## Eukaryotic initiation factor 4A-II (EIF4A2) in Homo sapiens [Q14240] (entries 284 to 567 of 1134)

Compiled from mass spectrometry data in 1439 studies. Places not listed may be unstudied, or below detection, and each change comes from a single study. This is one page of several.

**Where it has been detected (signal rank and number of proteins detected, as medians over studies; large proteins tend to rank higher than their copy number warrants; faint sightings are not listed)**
right ventricle myocardium — rank 620 of 2600 (1 study)
3D intestinal model (Homo sapiens with Entamoeba histolytica) — rank 430 of 1200 (1 study)
colon mucosa — rank 740 of 3700 (4 studies, 680 to 910)
NB1 cells — rank 1100 of 8300 (2 studies, 45 to 2200)
HFF-1 cells — rank 840 of 4700 (4 studies, 65 to 1200)
MOLM-13 cells — rank 850 of 4800 (4 studies, 59 to 1700)
SCaBER cells — rank 900 of 5400 (1 study)
jejunal enterocytes — rank 960 of 6200 (1 study)
pericytes — rank 990 of 6500 (1 study)
colon organoids — rank 710 of 3300 (3 studies, 390 to 870)
primary hepatocytes — rank 870 of 4900 (3 studies, 210 to 1100)
CD8+ T cells — rank 640 of 2600 (3 studies, 560 to 1700)
EBC-1 cells — rank 1000 of 7100 (1 study)
iPSC-derived skeletal muscle cells — rank 430 of 1200 (1 study)
cardiac organoids — rank 910 of 5200 (2 studies, 620 to 1200)
myoblasts (Homo sapiens with Zika virus) — rank 720 of 3300 (1 study)
ALL-SIL cells — rank 720 of 3300 (1 study)
NALM-6 cells — rank 1100 of 8100 (1 study)
dental pulp stem cells — rank 830 of 4400 (1 study)
MIA PaCa-2 cells — rank 910 of 5100 (13 studies, middle half 300 to 1300)
pancreatic stellate cells — rank 830 of 4200 (1 study)
colon — rank 840 of 4300 (9 studies, middle half 620 to 910)
KG-1 cells — rank 990 of 6000 (1 study)
colorectal tumor — rank 810 of 4000 (5 studies, 530 to 1100)
cerebellar cortex — rank 430 of 1100 (2 studies, 76 to 790)
skin tumor — rank 1000 of 6500 (1 study)
bone marrow plasma cells — rank 900 of 4900 (2 studies, 270 to 1500)
MUTZ-3 cells — rank 830 of 4200 (1 study)
oral squamous cell carcinoma — rank 870 of 4600 (1 study)
kidney tubular epithelial cells — rank 1200 of 9200 (1 study)
Kasumi-1 cells — rank 860 of 4500 (3 studies, 790 to 1100)
amnion — rank 590 of 2100 (1 study)
neural retina — rank 370 of 810 (1 study)
NCI-H1975 cells — rank 960 of 5500 (2 studies, 84 to 1800)
embryonic stem cells — rank 1100 of 7100 (6 studies, 670 to 2400)
umbilical vein endothelial cells — rank 840 of 4100 (6 studies, 350 to 1400)
colon submucosa/wall — rank 720 of 3000 (1 study)
peripheral blood leukemia cells — rank 980 of 5600 (3 studies, 280 to 1200)
MO3.13 cells — rank 560 of 1800 (4 studies, 87 to 820)
low-grade serous ovarian cancer cells — rank 760 of 3400 (1 study)
meningioma — rank 610 of 2100 (1 study)
hepatic stellate cells — rank 1100 of 6400 (1 study)
vertebra — rank 1000 of 5700 (1 study)
kidney — rank 750 of 3200 (7 studies, 250 to 1800)
left ventricle — rank 950 of 5000 (5 studies, 420 to 1200)
SH-SY5Y cells — rank 1100 of 7300 (14 studies, middle half 970 to 1700)
appendix — rank 600 of 2000 (1 study)
iPSC-derived astrocytes (Homo sapiens with JC polyomavirus) — rank 1200 of 7600 (1 study)
QBI-293 cells — rank 1100 of 7000 (1 study)
SW480 cells — rank 1200 of 7400 (6 studies, 750 to 2000)
iPSC-derived midbrain progenitor cells — rank 1100 of 6700 (1 study)
pelvis — rank 1000 of 5400 (1 study)
CD8+ T cell clones — rank 730 of 2800 (1 study)
lymphoblastoid cells — rank 820 of 3600 (2 studies, 620 to 1000)
T cells — rank 840 of 3700 (7 studies, 390 to 1500)
oocytes — rank 600 of 1900 (1 study)
induced hepatocytes — rank 1100 of 5900 (1 study)
mature monocyte-derived dendritic cells — rank 850 of 3800 (1 study)
SK-N-BE(2) cells (Homo sapiens with Human alphaherpesvirus 3) — rank 1000 of 5600 (1 study)
hepatocyte spheroids — rank 780 of 3200 (3 studies, 680 to 860)
tonsil — rank 830 of 3600 (2 studies, 280 to 1400)
skull bone marrow — rank 920 of 4300 (1 study)
KGN cells — rank 890 of 4100 (3 studies, 600 to 1400)
CD34+ hematopoietic stem/progenitor cells — rank 1200 of 7000 (1 study)
blastocyst — rank 1100 of 5800 (1 study)
OCI-AML2 cells — rank 1000 of 5200 (2 studies, 900 to 1100)
HFF-1 cells (Homo sapiens with Human betaherpesvirus 5) — rank 990 of 5100 (1 study)
neural stem cells — rank 1300 of 8400 (2 studies, 810 to 1800)
endothelial colony forming cells — rank 1300 of 8300 (1 study)
differentiated neural progenitor cells — rank 1100 of 5900 (1 study)
DAOY cells — rank 1100 of 5900 (2 studies, 1000 to 1100)
liver metastasis — rank 1200 of 7000 (1 study)
induced pluripotent stem cells — rank 1200 of 7000 (20 studies, middle half 840 to 1700)
Ewing sarcoma cells — rank 1200 of 7300 (1 study)
U-87 MG cells — rank 1200 of 7400 (3 studies, 670 to 3600)
Huh7 cells (Homo sapiens with Poliovirus) — rank 600 of 1800 (1 study)
bronchoalveolar lavage fluid — rank 810 of 3200 (2 studies, 780 to 830)
PC-3 cells — rank 1100 of 6400 (9 studies, middle half 840 to 1300)
mural thrombus — rank 590 of 1700 (1 study)
mammary gland — rank 440 of 950 (1 study)
transplanted colon organoids — rank 980 of 4700 (1 study)
neural stem cell spheroids — rank 740 of 2600 (1 study)
SK-MEL-28 cells — rank 1200 of 7000 (2 studies, 790 to 1600)
iPSC-derived neural stem cells — rank 560 of 1500 (1 study)
Ishikawa cells — rank 1100 of 5400 (2 studies, 500 to 1600)
nasal epithelium ALI culture (Homo sapiens with Severe acute respiratory syndrome coronavirus 2) — rank 960 of 4300 (1 study)
perirhinal cortex — rank 1000 of 4900 (1 study)
synovial fibroblasts — rank 1100 of 6000 (1 study)
3D bone model — rank 840 of 3300 (1 study)
dermal fibroblasts — rank 1100 of 5700 (9 studies, middle half 810 to 1800)
QH cells — rank 870 of 3500 (1 study)
cortical neurons — rank 680 of 2200 (1 study)
brainstem organoids — rank 810 of 3000 (1 study)
HCC38 cells — rank 460 of 960 (1 study)
nasal epithelium ALI culture — rank 960 of 4300 (1 study)
lung tumor — rank 1000 of 4700 (5 studies, 860 to 1000)
CD34+ bone marrow cells — rank 950 of 4100 (1 study)
HL-60 cells — rank 910 of 3800 (5 studies, 690 to 2700)
Huh7 cells — rank 1200 of 6900 (13 studies, middle half 760 to 1900)
hTERT RPE-1 cells — rank 1300 of 7100 (3 studies, 150 to 1400)
iPSC-derived neural cells — rank 1400 of 8300 (1 study)
iPSC-derived cardiac cells — rank 1200 of 6800 (1 study)
pancreatic tumor stroma — rank 650 of 1900 (1 study)
myoblasts — rank 770 of 2700 (2 studies, 620 to 920)
SW1990 cells — rank 1300 of 7000 (1 study)
coronary artery endothelial cells — rank 940 of 3900 (4 studies, 720 to 1900)
aortic valve — rank 930 of 3800 (1 study)
chorionic villi — rank 510 of 1100 (2 studies, 320 to 700)
monocyte-derived mature dendritic cells — rank 940 of 3900 (1 study)
iPSC-derived astrocytes — rank 1200 of 6800 (4 studies, 1100 to 1900)
cartilage chondrocytes — rank 840 of 3100 (1 study)
GAMG cells — rank 1300 of 7000 (2 studies, 1200 to 1400)
UPMM2 cells — rank 830 of 3000 (1 study)
B cells — rank 810 of 2900 (3 studies, 530 to 1300)
granulosa cells — rank 960 of 4000 (4 studies, 850 to 1300)
iPS cells — rank 940 of 3800 (4 studies, 39 to 1100)
placenta — rank 610 of 1600 (3 studies, 210 to 680)
myotubes — rank 760 of 2500 (3 studies, 730 to 820)
A431 cells — rank 1200 of 6200 (4 studies, 960 to 2400)
thoracic aorta — rank 1300 of 6800 (1 study)
MKL-1 cells (Homo sapiens with Merkel cell polyomavirus) — rank 960 of 3900 (1 study)
epidermis — rank 790 of 2600 (1 study)
451Lu cells — rank 960 of 4000 (1 study)
bone marrow mesenchymal stem cells — rank 970 of 4000 (3 studies, 780 to 1900)
induced regulatory T cells — rank 910 of 3500 (1 study)
H4 neuroglioma cells — rank 900 of 3500 (1 study)
epidermal keratinocytes — rank 770 of 2500 (2 studies, 600 to 950)
ventricular zone — rank 780 of 2600 (1 study)
CA1 region of hippocampus — rank 1100 of 5300 (1 study)
skin-derived mast cells — rank 990 of 4100 (1 study)
fibroblasts — rank 1200 of 5700 (6 studies, 170 to 2200)
craniopharyngioma — rank 930 of 3600 (1 study)
SUM159PT cells — rank 1200 of 5600 (5 studies, 910 to 1600)
PSN1 cells — rank 1500 of 8900 (1 study)
PeTa cells — rank 950 of 3700 (1 study)
EGI-1 cells — rank 1200 of 5800 (1 study)
IMR-90 cells — rank 1400 of 7500 (1 study)
synovial membrane — rank 1300 of 7000 (1 study)
mammary epithelial and breast cancer cell lines — rank 1000 of 4300 (1 study)
ileum — rank 940 of 3500 (1 study)
triple-negative breast cancer cells — rank 750 of 2300 (1 study)
mature monocyte-derived dendritic cells (Homo sapiens with human herpesvirus 1) — rank 970 of 3800 (1 study)
neuroepithelial stem cells — rank 900 of 3200 (1 study)
fibroblastic foci — rank 700 of 2000 (2 studies, 650 to 760)
iPSC-derived cardiomyocytes — rank 1100 of 4600 (8 studies, middle half 740 to 1200)
liver — rank 1100 of 4700 (21 studies, middle half 680 to 1400)
right atrium — rank 1100 of 5200 (2 studies, 670 to 1600)
OVCAR-8 cells — rank 1200 of 6000 (3 studies, 920 to 2000)
LOUCY cells — rank 960 of 3600 (1 study)
RS4;11 cells — rank 1200 of 5800 (1 study)
sperm — rank 920 of 3300 (8 studies, middle half 720 to 1000)
umbilical cord blood — rank 750 of 2200 (1 study)
T2 cells — rank 1100 of 4700 (1 study)
pancreatic duct-like organoids — rank 1200 of 5200 (2 studies, 890 to 1400)
enteroids — rank 1300 of 6300 (1 study)
leukemic stem/progenitor cells — rank 1400 of 7800 (1 study)
thymus — rank 890 of 3100 (1 study)
peripheral blood AML blasts — rank 1200 of 5500 (1 study)
monocyte-derived mature dendritic cells (Homo sapiens with Human alphaherpesvirus 1) — rank 1000 of 3900 (1 study)
92-1 cells — rank 880 of 2900 (1 study)
A2780 cells — rank 1400 of 7300 (3 studies, 1400 to 2300)
bone marrow leukemic blasts — rank 760 of 2200 (1 study)
meibomian gland carcinoma cells — rank 1000 of 3800 (1 study)
heart — rank 860 of 2800 (5 studies, 300 to 1200)
Hep3B2.1-7 cells — rank 1300 of 6600 (1 study)
A1847 cells — rank 1100 of 4400 (1 study)
HSB-2 cells — rank 940 of 3300 (1 study)
testis — rank 1000 of 3900 (2 studies)
LNCaP cells — rank 1300 of 6000 (7 studies, 640 to 3500)
BEAS-2B cells — rank 1200 of 5100 (2 studies, 760 to 1600)
endothelial cells — rank 850 of 2700 (2 studies, 56 to 1600)
mobilized peripheral blood CD34+ cells — rank 1500 of 8300 (1 study)
heart left ventricle — rank 1100 of 4300 (4 studies, 500 to 1800)
SK-OV-3 cells — rank 1000 of 3900 (5 studies, 750 to 2000)
MDA-MB-231 cells — rank 1100 of 4500 (35 studies, middle half 780 to 1300)
bone marrow stromal cells — rank 880 of 2800 (2 studies, 750 to 1000)
TIG-3 cells — rank 1400 of 6700 (1 study)
EOL-1 cells — rank 1300 of 5900 (1 study)
JeKo-1 cells — rank 1200 of 5500 (1 study)
THP-1 cells — rank 1100 of 4600 (18 studies, middle half 860 to 1500)
frontal lobe — rank 910 of 3000 (1 study)
iPSC-derived neural stem cells (Homo sapiens with Dengue virus) — rank 650 of 1500 (1 study)
DKFZ-BT40 cells — rank 1300 of 5600 (1 study)
mature scar — rank 640 of 1400 (1 study)
aortic endothelial cells — rank 1300 of 6100 (2 studies, 1200 to 1500)
AML cells — rank 1300 of 5800 (4 studies, 1000 to 1800)
RCC4 cells — rank 1400 of 6300 (1 study)
SK-MEL-2 cells — rank 1400 of 6600 (1 study)
giant cell tumor of bone cells — rank 1400 of 7000 (1 study)
keratinocytes — rank 1100 of 4100 (6 studies, 370 to 2800)
HD-MB03 cells — rank 1100 of 4300 (2 studies, 600 to 1700)
HAP1 cells — rank 1400 of 7000 (12 studies, middle half 1000 to 2100)
Ramos cells — rank 1200 of 4500 (5 studies, 470 to 1300)
DKFZ-BT66 cells — rank 1300 of 5700 (1 study)
platelets — rank 1000 of 3500 (5 studies, 540 to 2000)
UT-7 cells — rank 1300 of 5900 (1 study)
trophectoderm-like cells — rank 1600 of 8600 (1 study)
bone marrow reticulocytes — rank 730 of 1700 (1 study)
carotid atherosclerotic plaque — rank 970 of 3000 (2 studies, 380 to 1600)
breast lobules — rank 530 of 900 (1 study)
ML-2 cells — rank 1400 of 5800 (1 study)
A673 cells — rank 1400 of 5900 (2 studies, 790 to 1900)
red blood cells — rank 510 of 840 (3 studies, 370 to 560)
U2OS cells — rank 1200 of 4800 (20 studies, middle half 1100 to 1900)
SiHa cells (Homo sapiens with Human papillomavirus type 16) — rank 1100 of 3900 (1 study)
mesenchymal stem cells — rank 1200 of 4800 (4 studies, 860 to 2100)
ileal surface epithelium — rank 580 of 1100 (1 study)
lung — rank 1000 of 3200 (10 studies, middle half 920 to 1300)
liver sinusoidal endothelial cells — rank 1500 of 6800 (1 study)
foreskin fibroblasts — rank 990 of 3000 (3 studies, 520 to 3600)
high-grade glioma — rank 1100 of 3500 (2 studies, 1000 to 1100)
MDA-MB-468 cells — rank 1400 of 5600 (5 studies, 370 to 1800)
2102Ep cells — rank 1000 of 3200 (1 study)
lung alveoli — rank 740 of 1700 (1 study)
HepG2 cells — rank 1400 of 6000 (20 studies, middle half 830 to 1700)
Ewing sarcoma xenograft tumors (Homo sapiens with Mus musculus) — rank 1400 of 5600 (1 study)
monocyte-derived mature dendritic cells (Homo sapiens with Human alphaherpesvirus 2) — rank 1100 of 3900 (1 study)
OE19 cells — rank 1000 of 3200 (1 study)
HT-29 cells — rank 1500 of 7100 (6 studies, 71 to 3900)
NCI-H2030 cells — rank 1400 of 5600 (2 studies, 820 to 1900)
HepAD38 cells — rank 1200 of 4400 (1 study)
lung airway cells — rank 710 of 1500 (1 study)
HCT116 cells — rank 1300 of 5300 (33 studies, middle half 890 to 1600)
Flp-In T-REx 293 cells — rank 1700 of 8300 (1 study)
PL-21 cells — rank 1400 of 5700 (1 study)
K562 cells — rank 1400 of 5900 (23 studies, middle half 940 to 2000)
bone marrow mesenchymal stromal cells — rank 1300 of 4800 (2 studies, 1100 to 1400)
SNU-387 cells — rank 1500 of 6300 (2 studies, 990 to 2000)
carotid artery — rank 870 of 2200 (1 study)
WI-38 cells — rank 940 of 2500 (1 study)
kidney cortex — rank 1000 of 3100 (3 studies, 380 to 2000)
AC16 cells — rank 1500 of 6500 (2 studies, 1200 to 1800)
iPSC-derived neural stem cells (Homo sapiens with Zika virus) — rank 720 of 1500 (1 study)
JHOC-5 cells — rank 1600 of 6900 (2 studies, 1400 to 1700)
BPH1 cells — rank 750 of 1600 (1 study)
maternal-fetal contact region — rank 660 of 1200 (1 study)
hepatocyte-like cells — rank 1100 of 3300 (1 study)
blood platelets — rank 960 of 2600 (4 studies, 600 to 1100)
SET-2 cells — rank 1500 of 5900 (1 study)
HaCaT cells — rank 1100 of 3200 (8 studies, middle half 680 to 1700)
bile — rank 850 of 2000 (2 studies, 720 to 990)
CD4+ T cells — rank 1400 of 5200 (4 studies, 260 to 3700)
pericytes (Homo sapiens with Human immunodeficiency virus 1 with Severe acute respiratory syndrome coronavirus 2) — rank 1500 of 6500 (1 study)
OE33 cells — rank 1300 of 4600 (2 studies, 720 to 1800)
SU-DIPGXIII cells — rank 970 of 2600 (1 study)
HEK293 cells — rank 1500 of 5900 (48 studies, middle half 1000 to 1900)
MM6 cells — rank 1500 of 5900 (1 study)
Caco-2 cells (Homo sapiens with Severe acute respiratory syndrome coronavirus 2) — rank 1400 of 5100 (4 studies, 1200 to 1500)
skin — rank 1100 of 3600 (8 studies, middle half 900 to 1500)
coronary artery smooth muscle cells — rank 1200 of 3600 (2 studies, 1100 to 1200)
skin fibroblasts — rank 1200 of 4300 (8 studies, middle half 590 to 1400)
trophectoderm stem cells — rank 1100 of 3000 (1 study)
PLB-985 cells — rank 1500 of 5900 (1 study)
SK-N-BE(2) cells — rank 1600 of 6600 (2 studies, 1100 to 2000)
ChiPS4 cells — rank 1200 of 3900 (1 study)
embryo — rank 670 of 1200 (1 study)
ovarian carcinoma — rank 1300 of 4400 (1 study)
cervical squamous cell carcinoma cells — rank 1500 of 6300 (1 study)
limbal epithelial stem cells — rank 1200 of 4100 (1 study)
MDA-MB-231-LM2 cells — rank 1500 of 5600 (1 study)
hepatocytes — rank 1200 of 3500 (7 studies, 820 to 1300)
BT40 cells — rank 1300 of 4600 (1 study)
RMG-1 cells — rank 980 of 2500 (1 study)
tear fluid — rank 1000 of 2700 (6 studies, 560 to 1400)
A431/CCKBR cells — rank 1200 of 3500 (1 study)
cultured cancer cells — rank 1800 of 8300 (1 study)
BE(2)-C cells — rank 1400 of 5400 (2 studies, 1400 to 1500)
mesangial cells — rank 1600 of 6800 (1 study)
liver spheroids — rank 1500 of 5900 (1 study)
RPTEC/TERT1 cells — rank 1100 of 3300 (2 studies, 1000 to 1200)
Tig120 fibroblasts — rank 1200 of 3500 (1 study)
skin organoid epidermis — rank 1700 of 7100 (1 study)
BJ-5ta cells — rank 1600 of 6400 (1 study)
OKF6/TERT1 cells — rank 1300 of 4100 (1 study)
HMEC-1 cells — rank 1100 of 3300 (1 study)
N/TERT-1 keratinocytes — rank 1600 of 6900 (1 study)
NCI-H660 cells — rank 1900 of 9500 (1 study)
mature monocyte-derived dendritic cells (Homo sapiens with human herpesvirus 2) — rank 1200 of 3800 (1 study)
esophagus — rank 1400 of 4600 (4 studies, 1100 to 1600)
C-28/I2 cells — rank 1200 of 3800 (1 study)
PEER cells — rank 1200 of 3400 (1 study)
pancreatic stroma — rank 900 of 2000 (1 study)
CCRF-CEM cells — rank 1200 of 3600 (1 study)
gastric cancer cell lines — rank 1700 of 7500 (1 study)